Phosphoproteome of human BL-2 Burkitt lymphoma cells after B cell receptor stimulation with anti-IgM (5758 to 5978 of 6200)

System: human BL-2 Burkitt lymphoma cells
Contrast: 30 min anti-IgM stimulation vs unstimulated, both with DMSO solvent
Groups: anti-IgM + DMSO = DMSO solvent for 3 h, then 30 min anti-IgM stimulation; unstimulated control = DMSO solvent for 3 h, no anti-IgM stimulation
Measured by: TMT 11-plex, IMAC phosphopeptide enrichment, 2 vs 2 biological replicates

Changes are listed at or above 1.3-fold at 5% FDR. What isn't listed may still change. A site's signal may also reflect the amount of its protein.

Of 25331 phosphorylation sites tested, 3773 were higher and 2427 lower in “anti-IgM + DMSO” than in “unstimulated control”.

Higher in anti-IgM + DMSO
gene	residue	accession	protein	fold change
HNRNPA3	T60	P51991	Heterogeneous nuclear ribonucleoprotein A3	1.4x
NHERF1	S280	O14745	Na(+)/H(+) exchange regulatory cofactor NHE-RF1	1.4x
SMN1	S187	Q16637	Survival motor neuron protein	1.4x
CEP72	S382	Q9P209	Centrosomal protein of 72 kDa	1.4x
KCNQ5	S78	Q9NR82	Potassium voltage-gated channel subfamily KQT member 5	1.4x
UBE2O	S381	Q9C0C9	(E3-independent) E2 ubiquitin-conjugating enzyme	1.4x
GYPC	S121	P04921	Glycophorin-C	1.4x
HSH2D	S194	Q96JZ2	Hematopoietic SH2 domain-containing protein	1.4x
HYCC2	S491	Q8IXS8	Hyccin 2	1.4x
SLF2	S319	Q8IX21	SMC5-SMC6 complex localization factor protein 2	1.4x
MYBPC2	S167	Q14324	Myosin-binding protein C, fast-type	1.4x
PARG	S323	Q86W56	Poly(ADP-ribose) glycohydrolase	1.4x
ARHGEF2	S133	Q92974	Rho guanine nucleotide exchange factor 2	1.4x
ITPKB	S204	P27987	Inositol-trisphosphate 3-kinase B	1.4x
EEF2	Y443	P13639	Elongation factor 2	1.4x
ACTB	S239	P60709	Actin, cytoplasmic 1	1.4x
PRKD2	S241	Q9BZL6	Serine/threonine-protein kinase D2	1.4x
UIMC1	S380	Q96RL1	BRCA1-A complex subunit RAP80	1.4x
ZNF444	S162	Q8N0Y2	Zinc finger protein 444	1.4x
MTA1	S522	Q13330	Metastasis-associated protein MTA1	1.4x
NUP188	S1709	Q5SRE5	Nucleoporin NUP188	1.4x
ESCO2	S512	Q56NI9	N-acetyltransferase ESCO2	1.4x
BORCS5	S75	Q969J3	BLOC-1-related complex subunit 5	1.4x
FNIP1	S686	Q8TF40	Folliculin-interacting protein 1	1.4x
C2CD5	S659	Q86YS7	C2 domain-containing protein 5	1.4x
TBC1D5	T42	Q92609	TBC1 domain family member 5	1.4x
ZNF687	S1118	Q8N1G0	Zinc finger protein 687	1.4x
TMED8	S63	Q6PL24	Protein TMED8	1.4x
TNKS1BP1	S1029	Q9C0C2	182 kDa tankyrase-1-binding protein	1.4x
FTSJ3	S584	Q8IY81	pre-rRNA 2'-O-ribose RNA methyltransferase FTSJ3	1.4x
NUP153	S334	P49790	Nuclear pore complex protein Nup153	1.4x
DSCC1	T100	Q9BVC3	Sister chromatid cohesion protein DCC1	1.4x
CCNT1	S577	O60563	Cyclin-T1	1.4x
SNRPD2	S2	P62316	Small nuclear ribonucleoprotein Sm D2	1.4x
SRRM2	S1519	Q9UQ35	Serine/arginine repetitive matrix protein 2	1.4x
ABL2	T815	P42684	Tyrosine-protein kinase ABL2	1.4x
CEP131	S120	Q9UPN4	Centrosomal protein of 131 kDa	1.4x
NUP205	S1939	Q92621	Nuclear pore complex protein Nup205	1.4x
BLNK	S129	Q8WV28	B-cell linker protein	1.4x
MAP4	S507	P27816	Microtubule-associated protein 4	1.4x
HUWE1	S3760	Q7Z6Z7	E3 ubiquitin-protein ligase HUWE1	1.4x
ZC3H14	S665	Q6PJT7	Zinc finger CCCH domain-containing protein 14	1.4x
CDK12	S343	Q9NYV4	Cyclin-dependent kinase 12	1.4x
ATRX	S706	P46100	Transcriptional regulator ATRX	1.4x
RFTN1	S521	Q14699	Raftlin	1.4x
ZSCAN5A	S245	Q9BUG6	Zinc finger and SCAN domain-containing protein 5A	1.4x
OIP5	S225	O43482	Protein Mis18-beta	1.4x
RAP1GAP2	S544	Q684P5	Rap1 GTPase-activating protein 2	1.4x
WDCP	S501	Q9H6R7	WD repeat and coiled-coil-containing protein	1.4x
NFATC3	S366	Q12968	Nuclear factor of activated T-cells, cytoplasmic 3	1.4x
DCAF1	S290	Q9Y4B6	DDB1- and CUL4-associated factor 1	1.4x
BAZ2A	S1397	Q9UIF9	Bromodomain adjacent to zinc finger domain protein 2A	1.4x
NAB1	S328	Q13506	NGFI-A-binding protein 1	1.4x
NUP98	T1070	P52948	Nuclear pore complex protein Nup98-Nup96	1.4x
MRPS18B	S49	Q9Y676	Small ribosomal subunit protein mS40	1.4x
KMT2E	S854	Q8IZD2	Inactive histone-lysine N-methyltransferase 2E	1.4x
PHF21A	T348	Q96BD5	PHD finger protein 21A	1.4x
CLASP1	S582	Q7Z460	CLIP-associating protein 1	1.4x
RIOK1	S477	Q9BRS2	Serine/threonine-protein kinase RIO1	1.4x
RRAS2	S10	P62070	Ras-related protein R-Ras2	1.4x
RIPK2	S176	O43353	Receptor-interacting serine/threonine-protein kinase 2	1.4x
PML	S8	P29590	Protein PML	1.4x
CD72	S79	P21854	B-cell differentiation antigen CD72	1.4x
MRE11	S275	P49959	Double-strand break repair protein MRE11	1.4x
EIF4H	S144	Q15056	Eukaryotic translation initiation factor 4H	1.4x
UFL1	S431	O94874	E3 UFM1-protein ligase 1	1.4x
WNK1	S2027	Q9H4A3	Serine/threonine-protein kinase WNK1	1.4x
C2CD2L	S638	O14523	Phospholipid transfer protein C2CD2L	1.4x
NSD3	S457	Q9BZ95	Histone-lysine N-methyltransferase NSD3	1.4x
IRAG2	S140	Q12912	Inositol 1,4,5-triphosphate receptor associated 2	1.4x
PI4KB	S258	Q9UBF8	Phosphatidylinositol 4-kinase beta	1.4x
LZTS1	S50	Q9Y250	Leucine zipper putative tumor suppressor 1	1.4x
DDX3X	S62	O00571	ATP-dependent RNA helicase DDX3X	1.4x
TMEM209	S201	Q96SK2	Transmembrane protein 209	1.4x
TOP1	Y125	P11387	DNA topoisomerase 1	1.4x
SIGLEC10	Y691	Q96LC7	Sialic acid-binding Ig-like lectin 10	1.4x
PRKD3	T535	O94806	Serine/threonine-protein kinase D3	1.4x
NUP205	T1944	Q92621	Nuclear pore complex protein Nup205	1.4x
HJURP	S347	Q8NCD3	Holliday junction recognition protein	1.4x
CD2AP	S233	Q9Y5K6	CD2-associated protein	1.4x
ARFGAP1	S361	Q8N6T3	ADP-ribosylation factor GTPase-activating protein 1	1.4x
PML	T409	P29590	Protein PML	1.4x
ERCC6L	S1000	Q2NKX8	DNA excision repair protein ERCC-6-like	1.4x
DMXL1	S1908	Q9Y485	DmX-like protein 1	1.4x
ZC3H14	S515	Q6PJT7	Zinc finger CCCH domain-containing protein 14	1.4x
PLCG1	Y783	P19174	1-phosphatidylinositol 4,5-bisphosphate phosphodiesterase gamma-1	1.4x
SRRM2	S774	Q9UQ35	Serine/arginine repetitive matrix protein 2	1.4x
CD19	Y500	P15391	B-lymphocyte antigen CD19	1.4x
MAPK7	S731	Q13164	Mitogen-activated protein kinase 7	1.4x
KNL1	S578	Q8NG31	Outer kinetochore KNL1 complex subunit KNL1	1.4x
CABLES1	S418	Q8TDN4	CDK5 and ABL1 enzyme substrate 1	1.4x
TPI1	S80	P60174	Triosephosphate isomerase	1.4x
SLC4A2	S172	P04920	Anion exchange protein 2	1.4x
TNKS1BP1	S691	Q9C0C2	182 kDa tankyrase-1-binding protein	1.4x
ALKBH5	S374	Q6P6C2	RNA demethylase ALKBH5	1.4x
CAMK2D	T337	Q13557	Calcium/calmodulin-dependent protein kinase type II subunit delta	1.4x
L3MBTL2	S661	Q969R5	Lethal(3)malignant brain tumor-like protein 2	1.4x
GAB1	S355	Q13480	GRB2-associated-binding protein 1	1.4x
MARCKSL1	S41	P49006	MARCKS-related protein	1.4x
EPS15L1	S377	Q9UBC2	Epidermal growth factor receptor substrate 15-like 1	1.4x
WDR81	S686	Q562E7	WD repeat-containing protein 81	1.4x
NCF1	S320	P14598	Neutrophil cytosol factor 1	1.4x
CTU2	S419	Q2VPK5	Cytoplasmic tRNA 2-thiolation protein 2	1.4x
REPS1	S709	Q96D71	RalBP1-associated Eps domain-containing protein 1	1.4x
JPT1	S88	Q9UK76	Jupiter microtubule associated homolog 1	1.4x
HSPA4	T538	P34932	Heat shock 70 kDa protein 4	1.4x
ASPSCR1	S502	Q9BZE9	Tether containing UBX domain for GLUT4	1.4x
GTF3C1	T1878	Q12789	General transcription factor 3C polypeptide 1	1.4x
GTF3C1	T1873	Q12789	General transcription factor 3C polypeptide 1	1.4x
ARHGEF16	S208	Q5VV41	Rho guanine nucleotide exchange factor 16	1.4x
GARRE1	S723	O15063	Granule associated Rac and RHOG effector protein 1	1.4x
VPS50	S15	Q96JG6	Syndetin	1.4x
NUP98	S1060	P52948	Nuclear pore complex protein Nup98-Nup96	1.4x
MICAL3	S1310	Q7RTP6	[F-actin]-monooxygenase MICAL3	1.4x
EVL	S306	Q9UI08	Ena/VASP-like protein	1.4x
MTCL1	S618	Q9Y4B5	Microtubule cross-linking factor 1	1.4x
DYNC1H1	S4368	Q14204	Cytoplasmic dynein 1 heavy chain 1	1.4x
IPPK	S282	Q9H8X2	Inositol-pentakisphosphate 2-kinase	1.4x
CIAPIN1	S185	Q6FI81	Anamorsin	1.4x
RPS6KA3	T577	P51812	Ribosomal protein S6 kinase alpha-3	1.4x
HPS4	S313	Q9NQG7	BLOC-3 complex member HPS4	1.4x
GTSE1	S157	Q9NYZ3	G2 and S phase-expressed protein 1	1.4x
TBC1D10C	S438	Q8IV04	Carabin	1.4x
MARCKS	S63	P29966	Myristoylated alanine-rich C-kinase substrate	1.4x
TP53BP2	S100	Q13625	Apoptosis-stimulating of p53 protein 2	1.4x
ARHGEF18	T305	Q6ZSZ5	Rho guanine nucleotide exchange factor 18	1.4x
IRF2BP1	S311	Q8IU81	Interferon regulatory factor 2-binding protein 1	1.4x
DCP1A	T528	Q9NPI6	mRNA-decapping enzyme 1A	1.4x
C5orf22	S197	Q49AR2	UPF0489 protein C5orf22	1.4x
CFAP97	S493	Q9P2B7	Cilia- and flagella-associated protein 97	1.4x
SEC16A	S1964	O15027	Protein transport protein Sec16A	1.4x
DDX10	S539	Q13206	Probable ATP-dependent RNA helicase DDX10	1.4x
SSH1	S897	Q8WYL5	Protein phosphatase Slingshot homolog 1	1.4x
NCOA5	S151	Q9HCD5	Nuclear receptor coactivator 5	1.4x
EVI2B	S271	P34910	Protein EVI2B	1.4x
STIM2	S609	Q9P246	Stromal interaction molecule 2	1.4x
IP6K2	S281	Q9UHH9	Inositol hexakisphosphate kinase 2	1.4x
EPRS1	S999	P07814	Bifunctional glutamate/proline--tRNA ligase	1.4x
COPE	S13	O14579	Coatomer subunit epsilon	1.4x
GCSAM	S102	Q8N6F7	Germinal center-associated signaling and motility protein	1.4x
PAPOLA	S681	P51003	Poly(A) polymerase alpha	1.4x
DLG1	S570	Q12959	Disks large homolog 1	1.4x
EIF4B	T450	P23588	Eukaryotic translation initiation factor 4B	1.4x
NUP93	S438	Q8N1F7	Nuclear pore complex protein Nup93	1.4x
NECAP2	S181	Q9NVZ3	Adaptin ear-binding coat-associated protein 2	1.4x
RAD51AP1	S241	Q96B01	RAD51-associated protein 1	1.4x
PRRC2C	Y164	Q9Y520	Protein PRRC2C	1.4x
PRR14L	S1641	Q5THK1	Protein PRR14L	1.4x
ARHGEF12	S1327	Q9NZN5	Rho guanine nucleotide exchange factor 12	1.4x
UPF3B	S325	Q9BZI7	Regulator of nonsense transcripts 3B	1.4x
TINF2	S295	Q9BSI4	TERF1-interacting nuclear factor 2	1.4x
GTF3C1	S1865	Q12789	General transcription factor 3C polypeptide 1	1.4x
ZFR	S1054	Q96KR1	Zinc finger RNA-binding protein	1.4x
BORA	S558	Q6PGQ7	Protein aurora borealis	1.4x
BCL6	S343	P41182	B-cell lymphoma 6 protein	1.4x
PIK3C2B	S155	O00750	Phosphatidylinositol 4-phosphate 3-kinase C2 domain-containing subunit beta	1.4x
DENND4B	T942	O75064	DENN domain-containing protein 4B	1.4x
TBC1D5	S558	Q92609	TBC1 domain family member 5	1.4x
EIF3A	S1198	Q14152	Eukaryotic translation initiation factor 3 subunit A	1.4x
TAGLN2	Y192	P37802	Transgelin-2	1.4x
HERC1	S2720	Q15751	Probable E3 ubiquitin-protein ligase HERC1	1.4x
DNMT1	Y969	P26358	DNA (cytosine-5)-methyltransferase 1	1.4x
NFATC1	S241	O95644	Nuclear factor of activated T-cells, cytoplasmic 1	1.4x
DHX36	S167	Q9H2U1	ATP-dependent DNA/RNA helicase DHX36	1.4x
ARL6IP6	S80	Q8N6S5	ADP-ribosylation factor-like protein 6-interacting protein 6	1.4x
DYNC1LI1	S510	Q9Y6G9	Cytoplasmic dynein 1 light intermediate chain 1	1.4x
CIC	S1648	Q96RK0	Protein capicua homolog	1.4x
NPHP4	S868	O75161	Nephrocystin-4	1.4x
MAP4K4	T857	O95819	Mitogen-activated protein kinase kinase kinase kinase 4	1.4x
PJA1	S387	Q8NG27	E3 ubiquitin-protein ligase Praja-1	1.4x
RLIM	S276	Q9NVW2	E3 ubiquitin-protein ligase RLIM	1.4x
MYCBP2	S2687	O75592	E3 ubiquitin-protein ligase MYCBP2	1.4x
MAP4K4	S845	O95819	Mitogen-activated protein kinase kinase kinase kinase 4	1.4x
RPL26	T139	P61254	Large ribosomal subunit protein uL24	1.4x
MICAL3	S1221	Q7RTP6	[F-actin]-monooxygenase MICAL3	1.4x
RELL1	S247	Q8IUW5	RELT-like protein 1	1.4x
EHBP1L1	S1273	Q8N3D4	EH domain-binding protein 1-like protein 1	1.4x
STRIP1	S65	Q5VSL9	Striatin-interacting protein 1	1.4x
LASP1	T63	Q14847	LIM and SH3 domain protein 1	1.4x
CC2D1A	S238	Q6P1N0	Coiled-coil and C2 domain-containing protein 1A	1.4x
LSP1	S193	P33241	Lymphocyte-specific protein 1	1.4x
MORC2	S743	Q9Y6X9	ATPase MORC2	1.4x
SNTB2	S393	Q13425	Beta-2-syntrophin	1.4x
RESF1	S1708	Q9HCM1	Retroelement silencing factor 1	1.4x
ARHGAP25	S533	P42331	Rho GTPase-activating protein 25	1.4x
RNF31	S466	Q96EP0	E3 ubiquitin-protein ligase RNF31	1.4x
SPTBN2	S2359	O15020	Spectrin beta chain, non-erythrocytic 2	1.4x
SRP68	S267	Q9UHB9	Signal recognition particle subunit SRP68	1.4x
MON2	S205	Q7Z3U7	Protein MON2 homolog	1.4x
PDS5B	S1259	Q9NTI5	Sister chromatid cohesion protein PDS5 homolog B	1.4x
ABL2	S820	P42684	Tyrosine-protein kinase ABL2	1.4x
SLC4A2	S173	P04920	Anion exchange protein 2	1.4x
PAG1	S298	Q9NWQ8	Phosphoprotein associated with glycosphingolipid-enriched microdomains 1	1.4x
FOXO1	S256	Q12778	Forkhead box protein O1	1.4x
BASP1	S205	P80723	Brain acid soluble protein 1	1.4x
BTBD10	S92	Q9BSF8	BTB/POZ domain-containing protein 10	1.4x
BOD1L1	S2954	Q8NFC6	Biorientation of chromosomes in cell division protein 1-like 1	1.4x
UBR1	T21	Q8IWV7	E3 ubiquitin-protein ligase UBR1	1.4x
LEMD3	S111	Q9Y2U8	Inner nuclear membrane protein Man1	1.4x
SNX1	S188	Q13596	Sorting nexin-1	1.4x
PUS7	S36	Q96PZ0	Pseudouridylate synthase 7 homolog	1.4x
NFATC1	S233	O95644	Nuclear factor of activated T-cells, cytoplasmic 1	1.4x
SALL3	S1177	Q9BXA9	Sal-like protein 3	1.4x
SCRIB	S835	Q14160	Protein scribble homolog	1.4x
WNK1	S2029	Q9H4A3	Serine/threonine-protein kinase WNK1	1.4x
TRIP12	S1248	Q14669	E3 ubiquitin-protein ligase TRIP12	1.4x
PPP1R12A	S995	O14974	Protein phosphatase 1 regulatory subunit 12A	1.4x
RPAP1	S1121	Q9BWH6	RNA polymerase II-associated protein 1	1.4x
TDRKH	T252	Q9Y2W6	Tudor and KH domain-containing protein	1.4x
CEP170	S958	Q5SW79	Centrosomal protein of 170 kDa	1.4x
TNS3	S776	Q68CZ2	Tensin-3	1.4x
EIF4B	S445	P23588	Eukaryotic translation initiation factor 4B	1.4x
PRKCD	S306	Q05655	Protein kinase C delta type	1.4x
STAT1	S727	P42224	Signal transducer and activator of transcription 1-alpha/beta	1.4x
FRMD8	S439	Q9BZ67	FERM domain-containing protein 8	1.4x
MAP7D1	S70	Q3KQU3	MAP7 domain-containing protein 1	1.4x
ATG2A	S1327	Q2TAZ0	Autophagy-related protein 2 homolog A	1.4x
TRAPPC9	S566	Q96Q05	Trafficking protein particle complex subunit 9	1.4x
KMT2A	S3036	Q03164	Histone-lysine N-methyltransferase 2A	1.4x
PPARGC1B	S524	Q86YN6	Peroxisome proliferator-activated receptor gamma coactivator 1-beta	1.4x
CAD	S1407	P27708	Multifunctional protein CAD	1.4x